## At4g29590 – S-adenosyl-L-methionine-dependent methyltransferases superfamily protein, Arabidopsis thaliana

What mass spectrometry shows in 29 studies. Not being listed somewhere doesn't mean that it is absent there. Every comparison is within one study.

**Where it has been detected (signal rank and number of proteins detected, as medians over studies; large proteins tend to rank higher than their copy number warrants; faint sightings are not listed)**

* seedling	rank 2000 of 5000 (10 studies, middle half 1800 to 2500)
* whole plant	rank 2100 of 4800 (4 studies, 1800 to 3300)
* leaf	rank 1700 of 2800 (5 studies, 1500 to 2600)
* seedling (Arabidopsis thaliana with Actinacidiphila bryophytorum)	rank 1600 of 2400 (1 study)
* seed	rank 3400 of 7800 (1 study)
* rosette	rank 2600 of 3800 (3 studies, 1200 to 3100)
* shoot	rank 3600 of 6000 (3 studies, 1200 to 4300)
* root	rank 4900 of 7800 (2 studies, 4800 to 5000)

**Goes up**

* seeds of Arabidopsis thaliana accession Cvi-0 vs seeds of Arabidopsis thaliana accession Col-0; Cvi-0 vs Col-0, imbibed seeds, polysomal fraction: 3.1-fold (n=3)
* whole seedlings of Arabidopsis thaliana Col-0 grown 3 days in the dark; 24 h white light vs 0 h (etiolated): 2.6-fold (n=3)
* whole seedlings of Arabidopsis thaliana Col-0 grown 3 days in the dark; 48 h white light vs 0 h (etiolated): 2.8-fold (n=3)
* whole seedlings of Arabidopsis thaliana Col-0 grown 3 days in the dark; 72 h white light vs 0 h (etiolated): 4-fold (n=3)
* whole seedlings of Arabidopsis thaliana Col-0 grown 3 days in the dark; 96 h white light vs 0 h (etiolated): 3.6-fold (n=3)

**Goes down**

* leaves of 28-day-old Arabidopsis thaliana plants; pNHP1 line vs wild type: 1.5-fold (n=3)
* roots of 11-day-old Arabidopsis thaliana seedlings; 10 mM KNO3 vs 1 mM KNO3, in Col-0 wild type: 2.2-fold (n=4)
* seeds of Arabidopsis thaliana accession Col-0; imbibed (48 h) vs after-ripened seeds, monosomal fraction: 3-fold (n=3)
* seeds of Arabidopsis thaliana accession Col-0; imbibed (48 h) vs freshly harvested seeds, polysomal fraction: 5.5-fold (n=3)
* Arabidopsis thaliana Col-0 plants; nitrogen starvation vs control with nitrogen: 4-fold (n=4)
* Arabidopsis thaliana plants; carbon starvation vs control with carbon, in atg7 knockout: 3-fold (n=4)
* Arabidopsis thaliana plants; nitrogen starvation vs control with nitrogen, in atg7 knockout: 3.7-fold (n=4)
* Arabidopsis thaliana plants; carbon starvation vs control with carbon, in atg8 nine-gene mutant: 2.5-fold (n=4)
* Arabidopsis thaliana plants; nitrogen starvation vs control with nitrogen, in atg8 nine-gene mutant: 6.2-fold (n=4)